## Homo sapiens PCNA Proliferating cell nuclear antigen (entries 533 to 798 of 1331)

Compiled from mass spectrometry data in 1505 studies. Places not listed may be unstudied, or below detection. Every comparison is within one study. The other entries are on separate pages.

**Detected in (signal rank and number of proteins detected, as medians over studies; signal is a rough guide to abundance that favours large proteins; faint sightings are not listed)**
- H4 cells; no. 720 of 5100 (1 study)
- metastatic tumor; no. 460 of 2100 (1 study)
- ERα-CALUX cells; no. 690 of 4700 (1 study)
- CD4+CCR6+ T cells; no. 720 of 5000 (1 study)
- mesenchymal stem cells; no. 800 of 6300 (3 studies, 500 to 1100)
- MCF10A cells; no. 600 of 3400 (11 studies, middle half 460 to 820)
- adipose-derived stem cells; no. 570 of 3100 (1 study)
- NCI-H292 cells; no. 470 of 2000 (1 study)
- skin tumor; no. 840 of 6500 (1 study)
- head and neck squamous cell carcinoma tumor; no. 1000 of 9200 (1 study)
- small airway; no. 540 of 2600 (1 study)
- epithelial cells; no. 560 of 2900 (1 study)
- 3D intestinal model; no. 340 of 1100 (1 study)
- HCC38 cells; no. 330 of 960 (1 study)
- HFF-1 cells (Homo sapiens with Monkeypox virus); no. 590 of 3000 (1 study)
- gingival fibroblasts (Homo sapiens with Human alphaherpesvirus 1); no. 770 of 5200 (1 study)
- HFF-1 cells (Homo sapiens with Human betaherpesvirus 5); no. 760 of 5100 (1 study)
- osteoblasts; no. 900 of 7100 (1 study)
- urothelial tumor cells; no. 660 of 3700 (1 study)
- ovarian carcinoma; no. 720 of 4400 (1 study)
- UPMM3 cells; no. 620 of 3200 (1 study)
- blood outgrowth endothelial cells; no. 990 of 8300 (1 study)
- SiHa cells; no. 410 of 1400 (1 study)
- rectal cancer; no. 690 of 4000 (1 study)
- prostate cancer organoids; no. 920 of 7100 (1 study)
- colorectal tumor; no. 700 of 4000 (5 studies, 600 to 1200)
- colon organoids; no. 640 of 3300 (3 studies, 300 to 680)
- iPSC-derived retinal pigment epithelium; no. 960 of 7600 (1 study)
- CD8+ T cell clones; no. 590 of 2800 (1 study)
- podocytes; no. 570 of 2700 (2 studies, 170 to 980)
- OV231 cells; no. 940 of 7200 (1 study)
- U-87 MG cells; no. 800 of 5200 (4 studies, 540 to 1500)
- astrocytes; no. 710 of 4000 (3 studies, 120 to 760)
- breast tumor; no. 680 of 3700 (8 studies, middle half 560 to 890)
- transplanted colon organoids; no. 780 of 4700 (1 study)
- HCCLM3 cells; no. 880 of 5800 (1 study)
- N/TERT-1 keratinocytes; no. 950 of 6900 (1 study)
- enteroids; no. 920 of 6300 (1 study)
- oral squamous cell carcinoma; no. 790 of 4600 (1 study)
- CHP-212 cells; no. 510 of 1900 (1 study)
- SW1710 cells; no. 590 of 2500 (1 study)
- H1688 cells; no. 550 of 2200 (1 study)
- tumor interstitial fluid; no. 560 of 2200 (1 study)
- melanoma; no. 1000 of 7300 (3 studies, 60 to 1700)
- colorectal adenoma; no. 870 of 5200 (2 studies, 650 to 1100)
- neurons; no. 920 of 5800 (1 study)
- MSTO-211H spheroids; no. 230 of 360 (1 study)
- iPSC-derived dopaminergic neurons; no. 1100 of 8800 (1 study)
- differentiated SH-SY5Y cells; no. 440 of 1300 (1 study)
- iPSC-derived neural cells; no. 1100 of 8300 (1 study)
- ileum; no. 740 of 3500 (1 study)
- meibomian gland carcinoma cells; no. 770 of 3800 (1 study)
- stem cell-derived cardiomyocyte aggregates; no. 790 of 4000 (1 study)
- D283 Med cells; no. 1200 of 9600 (1 study)
- urothelial tumoroids; no. 780 of 3800 (1 study)
- nasal epithelium ALI culture (Homo sapiens with Severe acute respiratory syndrome coronavirus 2); no. 840 of 4300 (1 study)
- ACH-3P cells; no. 660 of 2600 (1 study)
- stem cell-derived cerebral organoids; no. 970 of 5600 (1 study)
- NCM460 cells; no. 480 of 1300 (1 study)
- dermal fibroblasts; no. 970 of 5300 (10 studies, middle half 560 to 1700)
- liver metastasis; no. 1100 of 7000 (1 study)
- RD cells (Homo sapiens with Enterovirus A71); no. 680 of 2600 (1 study)
- distal colon; no. 530 of 1600 (1 study)
- retinal pigment epithelium; no. 1100 of 7100 (1 study)
- gingival epithelial cells; no. 450 of 1100 (1 study)
- skin organoid epidermis; no. 1100 of 7100 (1 study)
- microglia; no. 1100 of 7200 (1 study)
- proximal colon; no. 530 of 1600 (1 study)
- differentiated neurons; no. 770 of 3200 (1 study)
- nasal epithelium ALI culture; no. 890 of 4300 (1 study)
- induced neurons; no. 1100 of 6700 (4 studies, 810 to 3000)
- pancreatic tumor; no. 1000 of 5100 (4 studies, 950 to 1500)
- pancreatic tumor epithelium; no. 800 of 3200 (1 study)
- cortical organoids; no. 990 of 4800 (5 studies, 320 to 2000)
- regulatory T cells; no. 790 of 3100 (1 study)
- umbilical cord blood; no. 670 of 2200 (1 study)
- iPSC-derived microglia; no. 1200 of 6500 (3 studies, 850 to 1600)
- VM-Cub-1 cells; no. 720 of 2400 (1 study)
- cardiac organoids; no. 1100 of 5200 (2 studies, 780 to 1400)
- THP-1 macrophages (Homo sapiens with Vaccinia virus); no. 1300 of 7200 (1 study)
- esophagus; no. 870 of 3400 (5 studies, 800 to 1200)
- pleura; no. 1100 of 5500 (1 study)
- liver sinusoidal endothelial cells; no. 1200 of 6800 (1 study)
- coronary artery endothelial cells; no. 940 of 3900 (4 studies, 690 to 1200)
- skull bone marrow; no. 1000 of 4300 (1 study)
- colon goblet cells; no. 1200 of 6800 (1 study)
- metastatic pancreatic ductal adenocarcinoma tumor; no. 1300 of 7000 (1 study)
- lung microvascular endothelial cells; no. 1000 of 4600 (1 study)
- THP-1 cells (Homo sapiens with Mycobacterium marinum); no. 870 of 3100 (1 study)
- iPSC-derived midbrain dopaminergic neurons; no. 1300 of 6800 (2 studies, 1000 to 1600)
- articular chondrocytes; no. 1300 of 7200 (1 study)
- peripheral blood mononuclear cells; no. 1200 of 5900 (5 studies, 770 to 1500)
- B cells; no. 870 of 2900 (3 studies, 380 to 2400)
- cytotrophoblast progenitor cells; no. 880 of 2900 (1 study)
- THP-1 macrophages; no. 1100 of 4800 (9 studies, middle half 750 to 1400)
- lung tumor; no. 1100 of 4700 (5 studies, 860 to 2000)
- pancreatic islets; no. 1300 of 5800 (2 studies, 1200 to 1300)
- myoblasts; no. 860 of 2700 (2 studies, 340 to 1400)
- skin-derived mast cells; no. 1100 of 4100 (1 study)
- medial ganglionic eminence; no. 460 of 760 (1 study)
- MEG-01 cells; no. 1400 of 7300 (2 studies, 620 to 2200)
- endothelial cells; no. 1100 of 4300 (1 study)
- cartilage chondrocytes; no. 930 of 3100 (1 study)
- iPSC-derived cardiomyocytes; no. 1100 of 4600 (8 studies, middle half 810 to 1400)
- colon mucosa; no. 1000 of 3700 (4 studies, 910 to 1200)
- jejunal mucosa; no. 1400 of 6400 (1 study)
- bone marrow plasma cells; no. 1100 of 4400 (2 studies, 790 to 1500)
- bronchial epithelial cells; no. 1000 of 3700 (3 studies, 520 to 2200)
- monocytes (Homo sapiens with Zika virus); no. 920 of 2800 (1 study)
- synovial fibroblasts; no. 1100 of 4100 (2 studies, 850 to 1300)
- QH cells; no. 1000 of 3500 (1 study)
- macrophages; no. 1000 of 3600 (2 studies, 510 to 1600)
- hepatic progenitor cells; no. 1000 of 3400 (1 study)
- iPSC-derived astrocytes; no. 1400 of 6800 (4 studies, 990 to 4300)
- C3A cells; no. 1000 of 3400 (1 study)
- terminal ileum; no. 680 of 1500 (1 study)
- tonsil; no. 1100 of 3600 (2 studies, 660 to 1500)
- lung; no. 1100 of 4000 (8 studies, middle half 780 to 1500)
- olfactory mucosa; no. 1100 of 3300 (1 study)
- Tig120 fibroblasts; no. 1100 of 3500 (1 study)
- chronic lymphocytic leukemia cells; no. 1100 of 3800 (3 studies, 1000 to 1800)
- coronary artery smooth muscle cells; no. 1100 of 3600 (2 studies, 980 to 1200)
- skull; no. 1200 of 4200 (2 studies, 480 to 1900)
- intermediate monocytes; no. 1200 of 4100 (1 study)
- 3D intestinal model (Homo sapiens with Entamoeba histolytica); no. 650 of 1200 (1 study)
- foreskin fibroblasts; no. 1000 of 3000 (3 studies, 760 to 1400)
- TIG-3 cells; no. 1500 of 6700 (1 study)
- conventional CD4+ T cells; no. 1000 of 3000 (1 study)
- skin; no. 1100 of 3400 (9 studies, middle half 1100 to 1400)
- memory T cells; no. 1400 of 5500 (1 study)
- bronchoalveolar lavage fluid; no. 1300 of 4600 (1 study)
- pancreas; no. 1300 of 4500 (5 studies, 600 to 1800)
- NLF cells; no. 1100 of 3600 (1 study)
- naive B cells; no. 1100 of 3300 (2 studies, 970 to 1200)
- follicular fluid; no. 600 of 980 (1 study)
- cardiac fibroblasts; no. 1100 of 3200 (2 studies, 1000 to 1200)
- kidney tubulointerstitium; no. 1600 of 6800 (1 study)
- exocrine pancreas; no. 1500 of 5800 (2 studies, 1100 to 1900)
- colon; no. 1300 of 4300 (9 studies, middle half 860 to 1300)
- midbrain organoids; no. 1300 of 4400 (2 studies, 1100 to 1500)
- thoracic aorta; no. 1700 of 6800 (1 study)
- kidney; no. 1400 of 4500 (3 studies, 1300 to 2100)
- carotid atherosclerotic plaque; no. 1300 of 4400 (1 study)
- ovary; no. 1200 of 3600 (2 studies, 1200 to 1300)
- aortic valve; no. 1300 of 3800 (1 study)
- Hs68 cells; no. 700 of 1200 (1 study)
- HepaRG cells; no. 970 of 2200 (3 studies, 750 to 990)
- embryo; no. 720 of 1200 (1 study)
- prostate; no. 1400 of 4700 (2 studies, 1300 to 1600)
- tear fluid; no. 1200 of 3100 (3 studies, 1100 to 1500)
- esophageal epithelium; no. 1100 of 2500 (1 study)
- oral squamous cell carcinoma tissue; no. 870 of 1700 (1 study)
- intracellular in epithelial cells (Pseudomonas aeruginosa with Homo sapiens); no. 1400 of 4200 (1 study)
- monocyte-derived macrophages; no. 1500 of 5000 (8 studies, middle half 1000 to 1900)
- CD3+ T cells; no. 1200 of 3100 (1 study)
- gingiva; no. 820 of 1400 (1 study)
- primary hepatocytes; no. 1600 of 5400 (2 studies, 1100 to 2100)
- naive T cells; no. 1600 of 5400 (1 study)
- meningioma; no. 710 of 1100 (1 study)
- menstrual blood-derived mesenchymal stem cells; no. 790 of 1300 (1 study)
- HCA2 fibroblasts; no. 980 of 2000 (1 study)
- 3D bone model; no. 1300 of 3300 (1 study)
- bone marrow mesenchymal stromal cells; no. 1600 of 4800 (2 studies, 1400 to 1700)
- iPSC-derived macrophages; no. 1500 of 4500 (4 studies, 790 to 2600)
- gingival crevicular fluid (Homo sapiens with microbial community); no. 1100 of 2500 (1 study)
- iPSC-derived neurons; no. 1900 of 6800 (6 studies, 270 to 2600)
- skeletal muscle myotubes; no. 1300 of 3400 (2 studies, 1200 to 1500)
- cortical neurons; no. 1100 of 2200 (1 study)
- air-liquid interface bronchial epithelial cultures (Homo sapiens with Rhinovirus C); no. 1000 of 1900 (1 study)
- neutrophils; no. 1200 of 2900 (5 studies, 1100 to 1700)
- blood neutrophils; no. 1400 of 3900 (8 studies, middle half 1300 to 1600)
- glioblastoma tumor; no. 1300 of 3100 (1 study)
- hepatocyte-like cells; no. 1300 of 3300 (1 study)
- breast; no. 1800 of 5900 (3 studies, 1100 to 2900)
- internal thoracic artery endothelial cells; no. 1300 of 3000 (1 study)
- spleen; no. 1300 of 3200 (1 study)
- BJ fibroblasts; no. 1200 of 2500 (1 study)
- synovial membrane; no. 2000 of 7000 (1 study)
- urinary bladder; no. 1300 of 3100 (2 studies, 1000 to 1600)
- placenta; no. 950 of 1600 (3 studies, 190 to 1100)
- heart left ventricle; no. 2000 of 6800 (2 studies)
- granulosa cells; no. 1500 of 4000 (4 studies, 1200 to 1700)
- intestinal epithelial cell monolayers; no. 1800 of 5500 (1 study)
- pancreatic tumor stroma; no. 1100 of 1900 (1 study)
- myoblasts (Homo sapiens with Zika virus); no. 1400 of 3300 (1 study)
- epidermis; no. 1200 of 2400 (2 studies, 1100 to 1400)
- iPSC-derived endothelial cells; no. 2100 of 6700 (1 study)
- sonicate fluid; no. 1300 of 2700 (1 study)
- induced hepatocytes; no. 2000 of 5900 (1 study)
- iPSC-derived cardioids; no. 1700 of 4600 (1 study)
- iPSC-derived cortical neurons; no. 1900 of 5500 (2 studies, 750 to 3000)
- mature monocyte-derived dendritic cells (Homo sapiens with human herpesvirus 2); no. 1600 of 3800 (1 study)
- WI-38 cells; no. 1300 of 2500 (1 study)
- kidney cortex; no. 1800 of 4600 (2 studies, 1400 to 2200)
- white matter; no. 1900 of 5200 (2 studies, 660 to 3200)
- valve interstitial cells; no. 2300 of 7600 (1 study)
- SGBS preadipocytes; no. 1400 of 2600 (1 study)
- skin mast cells; no. 1500 of 2900 (1 study)
- hepatic stellate cells; no. 2200 of 6400 (1 study)
- UPMM2 cells; no. 1500 of 3000 (1 study)
- stratum corneum; no. 1600 of 3500 (1 study)
- lymph node; no. 1200 of 2000 (1 study)
- thyroid gland; no. 1800 of 4100 (2 studies, 1700 to 1800)
- cerebellum; no. 1700 of 3700 (1 study)
- amniotic fluid cells; no. 1400 of 2700 (1 study)
- intestine; no. 1400 of 2600 (1 study)
- monocyte-derived mature dendritic cells; no. 1700 of 3900 (1 study)
- infrarenal aorta; no. 1400 of 2300 (1 study)
- organotypic epidermis; no. 2300 of 6700 (1 study)
- LGG275 astrocytoma cells; no. 2100 of 5300 (1 study)
- exocrine pancreas parenchyma; no. 1400 of 2500 (1 study)
- bronchial epithelial cells (Homo sapiens with Severe acute respiratory syndrome coronavirus 2); no. 2100 of 5400 (1 study)
- cardiac microtissue; no. 1700 of 3300 (1 study)
- liver; no. 2000 of 4800 (16 studies, middle half 1800 to 2300)
- melanoma tumor; no. 1500 of 2700 (1 study)
- HFF cells infected with parasites (Toxoplasma gondii with Homo sapiens); no. 1900 of 4000 (1 study)
- mature monocyte-derived dendritic cells; no. 1800 of 3800 (1 study)
- ReN-derived astrocytes; no. 1400 of 2300 (1 study)
- heart; no. 1800 of 3500 (2 studies, 740 to 2800)
- adipose tissue mast cells; no. 1600 of 3000 (1 study)
- monocyte-derived mature dendritic cells (Homo sapiens with Human alphaherpesvirus 2); no. 1900 of 3900 (1 study)
- paraganglioma; no. 1800 of 3500 (1 study)
- endometrium; no. 1900 of 4000 (1 study)
- monocyte-derived dendritic cells; no. 1400 of 2100 (1 study)
- frontal cortex; no. 2200 of 5500 (2 studies, 1100 to 3400)
- pancreatic stroma; no. 1400 of 2000 (1 study)
- intestinal organoid monolayers (Homo sapiens with microbial community); no. 2400 of 6300 (1 study)
- honeycomb cyst airway; no. 1800 of 3500 (1 study)
- cultured adipocytes; no. 2400 of 6000 (1 study)
- MKN45 cells; no. 1500 of 2400 (1 study)
- iris; no. 1600 of 2800 (1 study)
- circulating osteoprogenitor cells; no. 1700 of 2900 (1 study)
- bronchial epithelial cells (Homo sapiens with Severe acute respiratory syndrome-related coronavirus); no. 2300 of 5400 (1 study)
- bile duct; no. 2100 of 4600 (1 study)
- mature monocyte-derived dendritic cells (Homo sapiens with human herpesvirus 1); no. 2000 of 3800 (1 study)
- HFE145 cells; no. 1600 of 2400 (1 study)
- jejunal enterocytes; no. 2500 of 6200 (1 study)
- proximal tubular epithelial cells; no. 2500 of 6400 (1 study)
- carotid artery; no. 1500 of 2200 (1 study)
- uterine fluid; no. 1600 of 2400 (1 study)
- right atrium; no. 2400 of 5200 (2 studies, 2200 to 2600)
- placental villi (Homo sapiens with Zika virus); no. 1900 of 3200 (1 study)
- NBL-S cells; no. 2100 of 3900 (1 study)
- HBLAK cells; no. 1600 of 2400 (1 study)
- epithelium overlying fibroblastic foci; no. 1700 of 2500 (1 study)
- monocyte-derived mature dendritic cells (Homo sapiens with Human alphaherpesvirus 1); no. 2100 of 3900 (1 study)
- skeletal muscle; no. 2300 of 4400 (4 studies, 1300 to 3100)
- craniopharyngioma; no. 2500 of 5300 (1 study)
- adipocytes; no. 2100 of 3700 (2 studies, 1500 to 2700)
- anus; no. 1800 of 2600 (1 study)
- hepatocytes; no. 2100 of 3500 (5 studies, 1500 to 2600)
- olfactory bulb; no. 2000 of 3300 (1 study)
- epidermal keratinocytes; no. 1900 of 2900 (3 studies, 560 to 2000)
- subcutaneous adipose tissue; no. 2500 of 4800 (2 studies, 2400 to 2500)
- meninges; no. 2000 of 3100 (1 study)
- placental villi; no. 2100 of 3200 (1 study)
- femoral artery; no. 2300 of 3600 (1 study)
- hepatocyte spheroids; no. 2200 of 3400 (2 studies, 2000 to 2300)
- left atrium; no. 2700 of 5300 (1 study)
- mitral valve; no. 2100 of 3000 (1 study)
- brainstem; no. 2400 of 4000 (1 study)
- soleus muscle; no. 2300 of 3600 (1 study)
- mammary xenograft tumor (Homo sapiens with Mus musculus); no. 3500 of 8100 (1 study)
- left ventricle; no. 2900 of 5600 (4 studies, 2700 to 3800)
- liver spheroids; no. 3100 of 5900 (1 study)
- anterior lens capsule; no. 2900 of 5500 (1 study)